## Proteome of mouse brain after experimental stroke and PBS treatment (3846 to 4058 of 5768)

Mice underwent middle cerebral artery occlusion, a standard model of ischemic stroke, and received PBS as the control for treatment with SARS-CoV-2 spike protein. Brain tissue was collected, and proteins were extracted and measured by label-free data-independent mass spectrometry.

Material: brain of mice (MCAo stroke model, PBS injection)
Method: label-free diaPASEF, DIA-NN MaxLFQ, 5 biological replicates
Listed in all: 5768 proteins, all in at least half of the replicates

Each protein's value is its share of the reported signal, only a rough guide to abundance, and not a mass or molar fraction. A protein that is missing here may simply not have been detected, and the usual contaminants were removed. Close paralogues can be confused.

Mta1 (Metastasis-associated protein MTA1) [32 ppm]
Ankmy2 (Ankyrin repeat and MYND domain-containing protein 2) [32 ppm]
Mrpl43 (Large ribosomal subunit protein mL43) [32 ppm]
Npc1 (NPC intracellular cholesterol transporter 1) [32 ppm]
Rabif (Guanine nucleotide exchange factor MSS4) [32 ppm]
Lyplal1 (Lysophospholipase-like protein 1) [32 ppm]
Snx32 (Sorting nexin-32) [32 ppm]
Fam234a (Protein FAM234A) [32 ppm]
Ubp1 (Upstream-binding protein 1) [32 ppm]
Enpp4 (Bis(5'-adenosyl)-triphosphatase enpp4) [32 ppm]
Fubp3 (Far upstream element (FUSE) binding protein 3) [32 ppm]
Swap70 (Switch-associated protein 70) [32 ppm]
Prpf4 (U4/U6 small nuclear ribonucleoprotein Prp4) [32 ppm]
Gstm2 (Glutathione S-transferase Mu 2) [32 ppm]
Rims3 (Regulating synaptic membrane exocytosis protein 3) [32 ppm]
Stk38l (Serine/threonine-protein kinase 38-like) [32 ppm]
Thtpa (Thiamine-triphosphatase) [32 ppm]
Hace1 (E3 ubiquitin-protein ligase HACE1) [32 ppm]
Cdh6 (Cadherin-6) [32 ppm]
Tmem35a (Novel acetylcholine receptor chaperone) [32 ppm]
Necab2 (N-terminal EF-hand calcium-binding protein 2) [32 ppm]
Ncoa7 (Nuclear receptor coactivator 7) [32 ppm]
Cab39l (Calcium-binding protein 39-like) [32 ppm]
Prpf40a (Pre-mRNA-processing factor 40 homolog A) [32 ppm]
Rlbp1 (Retinaldehyde-binding protein 1) [32 ppm]
Rnf31 (E3 ubiquitin-protein ligase RNF31) [32 ppm]
Niban2 (Protein Niban 2) [32 ppm]
Kcnc3 (Voltage-gated potassium channel KCNC3) [32 ppm]
Cnpy3 (Protein canopy homolog 3) [32 ppm]
Babam1 (BRISC and BRCA1-A complex member 1) [32 ppm]
Lamp1 (Lysosome-associated membrane glycoprotein 1) [32 ppm]
Sdsl (Serine dehydratase-like) [32 ppm]
Opalin (Opalin) [32 ppm]
Nudt4 (Diphosphoinositol polyphosphate phosphohydrolase 2) [32 ppm]
Exoc6 (Exocyst complex component 6) [32 ppm]
Echdc2 (Enoyl-CoA hydratase domain-containing protein 2, mitochondrial) [32 ppm]
Flnc (Filamin-C) [32 ppm]
Mrpl33 (Large ribosomal subunit protein bL33m) [32 ppm]
Pi4k2a (Phosphatidylinositol 4-kinase type 2-alpha) [32 ppm]
Appl2 (DCC-interacting protein 13-beta) [32 ppm]
Mcrip1 (Mapk-regulated corepressor-interacting protein 1) [32 ppm]
Fsd1l (FSD1-like protein) [32 ppm]
Ahsg (Alpha-2-HS-glycoprotein) [32 ppm]
Uros (Uroporphyrinogen-III synthase) [32 ppm]
Rbbp5 (Retinoblastoma-binding protein 5) [32 ppm]
Tbce (Tubulin-specific chaperone E) [32 ppm]
Pfkfb2 (6-phosphofructo-2-kinase/fructose-2,6-bisphosphatase 2) [32 ppm]
Tbc1d22a (TBC1 domain family member 22A) [32 ppm]
Tmem132b (Transmembrane protein 132B) [32 ppm]
Cdc23 (Cell division cycle protein 23 homolog) [32 ppm]
Gpc6 (Glypican-6) [32 ppm]
Ehd4 (EH domain-containing protein 4) [32 ppm]
Vps9d1 (VPS9 domain-containing protein 1) [32 ppm]
Arfip1 (Arfaptin-1) [32 ppm]
Sdf2l1 (Stromal cell-derived factor 2-like protein 1) [32 ppm]
Bpgm (Bisphosphoglycerate mutase) [32 ppm]
Mapk14 (Mitogen-activated protein kinase 14) [32 ppm]
Pik3ca (Phosphatidylinositol 4,5-bisphosphate 3-kinase catalytic subunit alpha isoform) [31 ppm]
Adnp (Activity-dependent neuroprotector homeobox protein) [31 ppm]
Garem1 (GRB2-associated and regulator of MAPK protein) [31 ppm]
Arhgap31 (Rho GTPase-activating protein 31) [31 ppm]
Ewsr1 (RNA-binding protein EWS) [31 ppm]
Fads1 (Acyl-CoA (8-3)-desaturase) [31 ppm]
Pde4a (3',5'-cyclic-AMP phosphodiesterase 4A) [31 ppm]
Rabgef1 (Rab5 GDP/GTP exchange factor) [31 ppm]
C1qtnf4 (Complement C1q tumor necrosis factor-related protein 4) [31 ppm]
Mylk (Myosin light chain kinase, smooth muscle) [31 ppm]
Scrib (Protein scribble homolog) [31 ppm]
Gls2 (Glutaminase liver isoform, mitochondrial) [31 ppm]
Mrpl19 (Large ribosomal subunit protein bL19m) [31 ppm]
Fkbp15 (FK506-binding protein 15) [31 ppm]
Mtmr12 (Myotubularin-related protein 12) [31 ppm]
Sdc2 (Syndecan-2) [31 ppm]
Gtpbp3 (5-taurinomethyluridine-[tRNA] synthase subunit GTPB3, mitochondrial) [31 ppm]
Lama4 (Laminin subunit alpha-4) [31 ppm]
Apc (Adenomatous polyposis coli protein) [31 ppm]
Pcsk1n (ProSAAS) [31 ppm]
Abcd2 (ATP-binding cassette sub-family D member 2) [31 ppm]
Copg2 (Coatomer subunit gamma-2) [31 ppm]
Egr3 (Early growth response protein 3) [31 ppm]
Anxa1 (Annexin A1) [31 ppm]
Erlin1 (Erlin-1) [31 ppm]
Kcna2 (Potassium voltage-gated channel subfamily A member 2) [31 ppm]
Mtss2 (Protein MTSS 2) [31 ppm]
Cpeb4 (Cytoplasmic polyadenylation element-binding protein 4) [31 ppm]
Uckl1 (Uridine-cytidine kinase-like 1) [31 ppm]
Eif2ak4 (eIF-2-alpha kinase GCN2) [31 ppm]
Pqbp1 (Polyglutamine-binding protein 1) [31 ppm]
Emc4 (ER membrane protein complex subunit 4) [31 ppm]
Igbp1 (Immunoglobulin-binding protein 1) [31 ppm]
Ap4m1 (AP-4 complex subunit mu-1) [31 ppm]
Bcr (Breakpoint cluster region protein) [31 ppm]
Dcc (Netrin receptor DCC) [31 ppm]
Pcsk2 (Neuroendocrine convertase 2) [31 ppm]
Urgcp (Up-regulator of cell proliferation) [31 ppm]
Cnot9 (CCR4-NOT transcription complex subunit 9) [31 ppm]
Cdk16 (Cyclin-dependent kinase 16) [31 ppm]
Them4 (Acyl-coenzyme A thioesterase THEM4) [31 ppm]
Ehbp1 (EH domain-binding protein 1) [31 ppm]
Bcl11a (BCL11 transcription factor A) [31 ppm]
Arrb2 (Beta-arrestin-2) [31 ppm]
Dzank1 (Double zinc ribbon and ankyrin repeat-containing protein 1) [31 ppm]
Abca9 (ATP-binding cassette sub-family A member 9) [31 ppm]
Vezt (Vezatin) [31 ppm]
Map3k4 (Mitogen-activated protein kinase kinase kinase 4) [31 ppm]
Jakmip3 (Janus kinase and microtubule-interacting protein 3) [31 ppm]
Lmtk2 (Serine/threonine-protein kinase LMTK2) [31 ppm]
Kcna4 (Potassium voltage-gated channel subfamily A member 4) [31 ppm]
Otud6b (Deubiquitinase OTUD6B) [31 ppm]
Prpsap1 (Phosphoribosyl pyrophosphate synthase-associated protein 1) [31 ppm]
Nelfb (Negative elongation factor B) [31 ppm]
Psmb8 (Proteasome subunit beta type-8) [31 ppm]
Kif21b (Kinesin-like protein KIF21B) [31 ppm]
Mlf2 (Myeloid leukemia factor 2) [31 ppm]
Uevld (Ubiquitin-conjugating enzyme E2 variant 3) [31 ppm]
Tbl1xr1 (F-box-like/WD repeat-containing protein TBL1XR1) [31 ppm]
Ppih (Peptidyl-prolyl cis-trans isomerase H) [31 ppm]
Abraxas2 (BRISC complex subunit Abraxas 2) [31 ppm]
Ahdc1 (Transcription factor Gibbin) [31 ppm]
Rnf34 (E3 ubiquitin-protein ligase RNF34) [31 ppm]
Snrpd1 (Small nuclear ribonucleoprotein Sm D1) [31 ppm]
Tkfc (Triokinase/FMN cyclase) [31 ppm]
Stom (Stomatin) [31 ppm]
Ufsp2 (Ufm1-specific protease 2) [31 ppm]
Prelid3a (PRELI domain containing protein 3A) [31 ppm]
Trmt2a (tRNA (uracil-5-)-methyltransferase homolog A) [31 ppm]
Gys1 (Glycogen [starch] synthase, muscle) [31 ppm]
Babam2 (BRISC and BRCA1-A complex member 2) [31 ppm]
Dph1 (2-(3-amino-3-carboxypropyl)histidine synthase subunit 1) [31 ppm]
Gpaa1 (GPI-anchor transamidase component GPAA1) [31 ppm]
Pdcd5 (Programmed cell death protein 5) [31 ppm]
Actl6a (Actin-like protein 6A) [31 ppm]
Kpna3 (Importin subunit alpha-4) [30 ppm]
Arl15 (ADP-ribosylation factor-like protein 15) [30 ppm]
Prmt7 (Protein arginine N-methyltransferase 7) [30 ppm]
Epn3 (Epsin-3) [30 ppm]
Lsm1 (U6 snRNA-associated Sm-like protein LSm1) [30 ppm]
Grik5 (Glutamate receptor ionotropic, kainate 5) [30 ppm]
Ttyh2 (Protein tweety homolog 2) [30 ppm]
Itga6 (Integrin alpha-6) [30 ppm]
Klhl9 (Kelch-like protein 9) [30 ppm]
Thoc3 (THO complex subunit 3) [30 ppm]
Rfk (Riboflavin kinase) [30 ppm]
Rtl8b (CAAX box 1 homolog A (Human)) [30 ppm]
Sphkap (A-kinase anchor protein SPHKAP) [30 ppm]
Ppp1r14a (Protein phosphatase 1 regulatory subunit 14A) [30 ppm]
Pten (Phosphatidylinositol 3,4,5-trisphosphate 3-phosphatase and dual-specificity protein phosphatase PTEN) [30 ppm]
Ascc3 (Activating signal cointegrator 1 complex subunit 3) [30 ppm]
Cpsf7 (Cleavage and polyadenylation specificity factor subunit 7) [30 ppm]
Zc3h15 (Zinc finger CCCH domain-containing protein 15) [30 ppm]
Ogfrl1 (Opioid growth factor receptor-like protein 1) [30 ppm]
Mvb12b (Multivesicular body subunit 12B) [30 ppm]
Golga7 (Golgin subfamily A member 7) [30 ppm]
Metap1 (Methionine aminopeptidase 1) [30 ppm]
Tor1b (Torsin-1B) [30 ppm]
Prkag1 (5'-AMP-activated protein kinase subunit gamma-1) [30 ppm]
Gsg1l (Germ cell-specific gene 1-like protein) [30 ppm]
Tenm1 (Teneurin-1) [30 ppm]
Lzts3 (Leucine zipper putative tumor suppressor 3) [30 ppm]
Cdv3 (Protein CDV3) [30 ppm]
Mrpl14 (Large ribosomal subunit protein uL14m) [30 ppm]
Dctn5 (Dynactin subunit 5) [30 ppm]
Mrpl28 (Large ribosomal subunit protein bL28m) [30 ppm]
Neto1 (Neuropilin and tolloid-like protein 1) [30 ppm]
Nudt16 (U8 snoRNA-decapping enzyme) [30 ppm]
Snu13 (NHP2-like protein 1) [30 ppm]
Ncbp1 (Nuclear cap-binding protein subunit 1) [30 ppm]
Xpo5 (Exportin-5) [30 ppm]
Ube2h (Ubiquitin-conjugating enzyme E2 H) [30 ppm]
Csmd1 (CUB and sushi domain-containing protein 1) [30 ppm]
Ripor1 (Rho family-interacting cell polarization regulator 1) [30 ppm]
Sumo1 (Small ubiquitin-related modifier 1) [30 ppm]
Psme3 (Proteasome activator complex subunit 3) [30 ppm]
Rwdd2a (RWD domain-containing protein 2A) [30 ppm]
Adcy6 (Adenylate cyclase type 6) [30 ppm]
Ttc39c (Tetratricopeptide repeat protein 39C) [30 ppm]
Coq5 (2-methoxy-6-polyprenyl-1,4-benzoquinol methylase, mitochondrial) [30 ppm]
Plppr2 (Phospholipid phosphatase-related protein type 2) [30 ppm]
Fntb (Protein farnesyltransferase subunit beta) [30 ppm]
Ufm1 (Ubiquitin-fold modifier 1) [30 ppm]
Ppp1r16b (Protein phosphatase 1 regulatory inhibitor subunit 16B) [30 ppm]
Inpp5d (Phosphatidylinositol 3,4,5-trisphosphate 5-phosphatase 1) [30 ppm]
Slc2a13 (Proton myo-inositol cotransporter) [30 ppm]
Scrn2 (Secernin-2) [30 ppm]
Slc9a7 (Sodium/hydrogen exchanger 7) [30 ppm]
Vav1 (Proto-oncogene vav) [30 ppm]
Arl1 (ADP-ribosylation factor-like protein 1) [30 ppm]
Atg9a (Autophagy-related protein 9A) [30 ppm]
Alg10b (Dol-P-Glc:Glc(2)Man(9)GlcNAc(2)-PP-Dol alpha-1,2-glucosyltransferase) [30 ppm]
Tspan2 (Tetraspanin-2) [30 ppm]
Sec61a2 (Protein transport protein Sec61 subunit alpha isoform 2) [30 ppm]
Nudt5 (ADP-sugar pyrophosphatase) [30 ppm]
Kifap3 (Kinesin-associated protein 3) [30 ppm]
Smarce1 (SWI/SNF-related matrix-associated actin-dependent regulator of chromatin subfamily E member 1) [30 ppm]
Acsl5 (Long-chain-fatty-acid--CoA ligase 5) [30 ppm]
Ctss (Cathepsin S) [29 ppm]
Slc26a7 (Anion exchange transporter) [29 ppm]
Nup37 (Nucleoporin Nup37) [29 ppm]
Pex5 (Peroxisomal targeting signal 1 receptor) [29 ppm]
Dhrs7b (Dehydrogenase/reductase SDR family member 7B) [29 ppm]
Emc8 (ER membrane protein complex subunit 8) [29 ppm]
Pmm2 (Phosphomannomutase 2) [29 ppm]
Sncg (Gamma-synuclein) [29 ppm]
Fmod (Fibromodulin) [29 ppm]
Slc7a2 (Cationic amino acid transporter 2) [29 ppm]
Ttc19 (Tetratricopeptide repeat protein 19, mitochondrial) [29 ppm]
Adpgk (ADP-dependent glucokinase) [29 ppm]
Cog7 (Conserved oligomeric Golgi complex subunit 7) [29 ppm]
Cog5 (Conserved oligomeric Golgi complex subunit 5) [29 ppm]
Itgam (Integrin alpha-M) [29 ppm]
Lztfl1 (Leucine zipper transcription factor-like protein 1) [29 ppm]
Sumo2/Sumo3 (Small ubiquitin-related modifier 2) [29 ppm]
Snx16 (Sorting nexin-16) [29 ppm]